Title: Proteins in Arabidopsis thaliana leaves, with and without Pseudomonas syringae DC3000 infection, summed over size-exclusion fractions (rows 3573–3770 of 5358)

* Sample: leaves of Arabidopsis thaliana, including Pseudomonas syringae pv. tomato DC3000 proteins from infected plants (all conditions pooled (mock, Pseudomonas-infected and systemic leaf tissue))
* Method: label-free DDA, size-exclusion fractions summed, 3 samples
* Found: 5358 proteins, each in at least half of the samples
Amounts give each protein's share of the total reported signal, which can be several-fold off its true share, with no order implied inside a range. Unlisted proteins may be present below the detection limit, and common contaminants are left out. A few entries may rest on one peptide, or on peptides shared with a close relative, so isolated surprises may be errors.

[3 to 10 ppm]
* AAO1 – Indole-3-acetaldehyde oxidase
* adhC – S-(hydroxymethyl)glutathione dehydrogenase from Pseudomonas syringae
* AGD7 – ADP-ribosylation factor GTPase-activating protein AGD7
* AHP3 – Histidine-containing phosphotransfer protein 3
* AIR3 – Subtilisin-like protease SBT5.3
* amn – AMP nucleosidase from Pseudomonas syringae
* ARID3 – AT-rich interactive domain-containing protein 3
* At1g11360 – AT1G11360 protein
* At1g11820 – glucan endo-1,3-beta-D-glucosidase
* At1g12010 – 1-aminocyclopropane-1-carboxylate oxidase 3
* At1g19540 – NmrA-like negative transcriptional regulator family protein
* At1g22060 – Sporulation-specific protein
* At1g26550 – Peptidyl-prolyl cis-trans isomerase
* At1g27385 – At1g27385
* At1g30470 – SIT4 phosphatase-associated family protein
* At1g32780 – Alcohol dehydrogenase-like 3
* At1g54290 – Protein translation factor SUI1 homolog 2
* At1g64500 – F1N19.7
* At1g75460 – ATP-dependent protease La (LON) domain protein
* At1g77122 – At1g77122
* At1g77710 – Ubiquitin-fold modifier 1
* At2g03420 – Uncharacterized protein At2g03420
* At2g03780 – Translin family protein
* At2g19790 – AP-4 complex subunit sigma
* At2g38790 – Uncharacterized protein At2g38790
* At2g44790 – Uclacyanin-2
* At2g45180 – At2g45180
* At2g47250 – Probable pre-mRNA-splicing factor ATP-dependent RNA helicase DEAH3
* AT2S1 – 2S seed storage protein 1
* At3g01560 – Proline-rich receptor-like kinase, putative (DUF1421)
* At3g03320 – At3g03320
* At3g06610 – DNA-binding enhancer protein-like protein
* At3g09800 – Coatomer subunit zeta-2
* At3g59350 – non-specific serine/threonine protein kinase
* At3g60510 – 3-hydroxyisobutyryl-CoA hydrolase-like protein 1, mitochondrial
* At3g60910 – S-adenosyl-L-methionine-dependent methyltransferases superfamily protein
* At4g02470 – AAA-type ATPase family protein
* At4g02580 – NADH dehydrogenase [ubiquinone] flavoprotein 2, mitochondrial
* At4g05150 – AT4g05150/C17L7_70
* At4g16580 – Probable protein phosphatase 2C 55
* At4g17270 – Putative MO25-like protein At4g17270
* At4g21890 – At4g21890
* At4g24380 – At4g24380
* At4g26310 – Elongation factor P (EF-P) family protein
* At4g29360 – Glucan endo-1,3-beta-glucosidase 12
* At4g32360 – NADPH:adrenodoxin oxidoreductase, mitochondrial
* At4g36210 – Transmembrane/coiled-coil protein (DUF726)
* At5g07360 – Amidase family protein
* At5g13260 – Myosin
* At5g15810 – tRNA (guanine(26)-N(2))-dimethyltransferase 1
* At5g19240 – Uncharacterized GPI-anchored protein At5g19240
* At5g38060 – Carboxypeptidase
* At5g44600 – S-adenosyl-L-methionine-dependent methyltransferases superfamily protein
* ATEH1 – Calcium-binding EF hand family protein
* AtMg00280 – Putative uncharacterized mitochondrial protein AtMg00280
* ATPI4K – 1-phosphatidylinositol 4-kinase
* AUG5 – AUGMIN subunit 5
* AXL1 – NEDD8-activating enzyme E1 regulatory subunit AXL
* B'ETA – Serine/threonine protein phosphatase 2A 59 kDa regulatory subunit B' eta isoform
* B'GAMMA – Serine/threonine protein phosphatase 2A 59 kDa regulatory subunit B' gamma isoform
* BIO2 – Biotin synthase, mitochondrial
* BLI – Protein BLISTER
* CBE1 – Chorismate synthase
* CCR4-1 – Carbon catabolite repressor protein 4 homolog 1
* cfa7 – Coronafacic acid polyketide synthetase II from Pseudomonas syringae
* CIPK9 – CBL-interacting serine/threonine-protein kinase 9
* CLPS3 – Protein CLP1 homolog
* CRWN2 – Protein CROWDED NUCLEI 2
* CRYD – Cryptochrome DASH, chloroplastic/mitochondrial
* csrA3 – Translational regulator CsrA 3 from Pseudomonas syringae
* CUTA – Protein CutA, chloroplastic
* CUV – Pre-mRNA-splicing factor ATP-dependent RNA helicase DEAH7
* CYP22 – Peptidyl-prolyl cis-trans isomerase CYP22
* cysN – Sulfate adenylyltransferase subunit 1 from Pseudomonas syringae
* deaD – ATP-dependent RNA helicase DeaD from Pseudomonas syringae
* DL4410C – 2-oxoglutarate (2OG) and Fe(II)-dependent oxygenase superfamily protein
* DRT101 – Phosphoacetylglucosamine mutase
* EFD – Embryonic abundant protein-like
* EIF4E1 – Eukaryotic translation initiation factor 4E-1
* EXL3 – Protein EXORDIUM-like 3
* EXO70D3 – Exocyst subunit Exo70 family protein
* EXPRS – carnosine N-methyltransferase
* F14P3.15 – Eukaryotic translation initiation factor 3 subunit M
* FD1 – Ferredoxin-1, chloroplastic
* FHY1 – Flavin mononucleotide hydrolase 1, chloroplatic
* FKBP15-1 – Peptidyl-prolyl cis-trans isomerase FKBP15-1
* FKGP – Bifunctional fucokinase/GDP-fucose pyrophosphorylase
* FLS1 – Flavonol synthase/flavanone 3-hydroxylase
* FPGS3 – Folylpolyglutamate synthase
* FRO1 – NADH dehydrogenase [ubiquinone] iron-sulfur protein 4, mitochondrial
* GCP1 – Probable tRNA N6-adenosine threonylcarbamoyltransferase, mitochondrial
* GET4 – Golgi-to-ER traffic-like protein
* GK3 – Guanylate kinase 3, chloroplastic
* GN – ARF guanine-nucleotide exchange factor GNOM
* GRXC5 – Glutaredoxin-C5, chloroplastic
* GSTU26 – Glutathione S-transferase U26
* hemL – Glutamate-1-semialdehyde 2,1-aminomutase from Pseudomonas syringae
* HFLX – GTP-binding protein, HflX
* hutU – Urocanate hydratase from Pseudomonas syringae
* ilvB – Acetolactate synthase from Pseudomonas syringae
* IRP1 – AT3g07170/T1B9_17
* ISTL4 – Regulator of Vps4 activity in the MVB pathway protein
* ISU1 – Iron-sulfur cluster assembly protein 1
* KDSA2 – 2-dehydro-3-deoxyphosphooctonate aldolase 2
* KIN1 – Stress-induced protein KIN1
* LEA26 – At2g44060
* LIG1 – DNA ligase 1
* lpxC – UDP-3-O-acyl-N-acetylglucosamine deacetylase from Pseudomonas syringae
* LSH10 – Protein LIGHT-DEPENDENT SHORT HYPOCOTYLS 10
* LSM3B – Sm-like protein LSM3B
* LUH – Transcriptional corepressor LEUNIG_HOMOLOG
* MAEA – Protein MAEA homolog
* MAP70.4 – Microtubule-associated protein 70-4
* MDAR4 – Monodehydroascorbate reductase 4, peroxisomal
* MED24.18 – Thioredoxin family protein
* metQ-2 – D-methionine-binding lipoprotein MetQ from Pseudomonas syringae
* metZ – O-succinylhomoserine sulfhydrylase from Pseudomonas syringae
* MJM18.3 – 2-oxoglutarate (2OG) and Fe(II)-dependent oxygenase superfamily protein
* MNS3 – Mannosyl-oligosaccharide 1,2-alpha-mannosidase MNS3
* MQJ16.2 – ZPR1 zinc-finger domain protein
* MQK4.14 – HXXXD-type acyl-transferase family protein
* mreB – Cell shape-determining protein MreB from Pseudomonas syringae
* MRN17.9 – Serine carboxypeptidase S28 family protein
* MSN9.9 – At5g40190
* ndhM – NAD(P)H-quinone oxidoreductase subunit M, chloroplastic
* NDK4 – Nucleoside diphosphate kinase IV, chloroplastic/mitochondrial
* NFYC3 – Nuclear transcription factor Y subunit C-3
* NIA2 – Nitrate reductase [NADH] 2
* NUDT11 – Nudix hydrolase 11
* NUP43 – Nuclear pore complex protein NUP43
* NUP93A – Nuclear pore complex protein NUP93A
* NUP96 – Nuclear pore complex protein NUP96
* orn – Oligoribonuclease from Pseudomonas syringae
* parC – DNA topoisomerase 4 subunit A from Pseudomonas syringae
* PCO4 – Plant cysteine oxidase 4
* PDIL2-2 – Protein disulfide-isomerase like 2-2
* PER49 – Peroxidase 49
* pgl – 6-phosphogluconolactonase from Pseudomonas syringae
* PHYB – Phytochrome B
* PP16-2 – 16 kDa phloem protein 2
* PPI1 – Proton pump-interactor 1
* proS – Proline--tRNA ligase from Pseudomonas syringae
* PSB33 – Rieske (2Fe-2S) domain-containing protein
* PSL5 – Probable glucan 1,3-alpha-glucosidase
* PSPTO_0333 – Conserved domain protein from Pseudomonas syringae
* PSPTO_0394 – Renal dipeptidase family protein from Pseudomonas syringae
* PSPTO_1205 – Ribosomal subunit interface protein, putative from Pseudomonas syringae
* PSPTO_1543 – Outer membrane protein OmpH, putative from Pseudomonas syringae
* PSPTO_1720 – Outer membrane protein from Pseudomonas syringae
* PSPTO_3233 – Peptidase, M20/M25/M40 family from Pseudomonas syringae
* PSPTO_3534 – Glycosyl hydrolase, family 5 PslG from Pseudomonas syringae
* PSPTO_3919 – Nitroreductase family protein from Pseudomonas syringae
* PSPTO_4221 – Probable periplasmic serine endoprotease DegP-like from Pseudomonas syringae
* PSPTO_4555 – DUF541 domain-containing protein from Pseudomonas syringae
* PSPTO_5015 – Lyase, putative from Pseudomonas syringae
* PSPTO_5061 – 3-oxo-tetronate kinase from Pseudomonas syringae
* PSPTO_5245 – Amino acid ABC transporter, periplasmic amino acid-binding protein from Pseudomonas syringae
* PSPTO_5452 – HAD-superfamily hydrolase from Pseudomonas syringae
* purD – Phosphoribosylamine--glycine ligase from Pseudomonas syringae
* pyrG – CTP synthase from Pseudomonas syringae
* RABA1E – Ras-related protein RABA1e
* RABA1G – Ras-related protein RABA1g
* RABD2A – Ras-related protein RABD2a
* REM19 – B3 domain-containing protein REM19
* RPI2 – Probable ribose-5-phosphate isomerase 2
* RPL10AC – Large ribosomal subunit protein uL1x
* RPL26B – Large ribosomal subunit protein uL24y
* RPL30B – Large ribosomal subunit protein eL30y
* RPL34C – Large ribosomal subunit protein eL34x
* rpl36 – Large ribosomal subunit protein bL36c
* RPS25D – Small ribosomal subunit protein eS25x
* SBT1.6 – Subtilisin-like protease SBT1.6
* SDR2b – Short-chain dehydrogenase/reductase 2b
* SECA2 – Protein translocase subunit SecA
* SEH1 – Protein SEH1
* serS – Serine--tRNA ligase from Pseudomonas syringae
* SKS9 – Putative pectinesterase
* SYP121 – Syntaxin-121
* SYT1 – Synaptotagmin-1
* THO5B – THO complex subunit 5B
* TIF3H1 – Eukaryotic translation initiation factor 3 subunit H
* TOPP3 – Serine/threonine-protein phosphatase PP1 isozyme 3
* TRA1A – Phosphatidylinositol 3-and 4-kinase family protein with FAT domain-containing protein
* TRM2B – Zinc finger (CCCH-type) family protein
* TRM6 – tRNA (adenine(58)-N(1))-methyltransferase non-catalytic subunit TRM6
* trx-2 – Thioredoxin from Pseudomonas syringae
* TWD40-1 – Transducin/WD40 repeat-like superfamily protein
* UBP1C – Oligouridylate-binding protein 1C
* UGE3 – Bifunctional UDP-glucose 4-epimerase and UDP-xylose 4-epimerase 3
* UGT72B2 – UDP-glycosyltransferase 72B2
* UGT76B1 – UDP-glycosyltransferase 76B1
* UKL2 – Uridine/cytidine kinase UKL1, chloroplastic
* UPF1 – Regulator of nonsense transcripts 1 homolog
* URH1 – Uridine nucleosidase 1
* VPS39 – Vacuolar sorting protein 39
* WCRKC1 – Thioredoxin-like 3-1, chloroplastic
* XTH25 – Probable xyloglucan endotransglucosylase/hydrolase protein 25
* ZFWD2 – Zinc finger CCCH domain-containing protein 63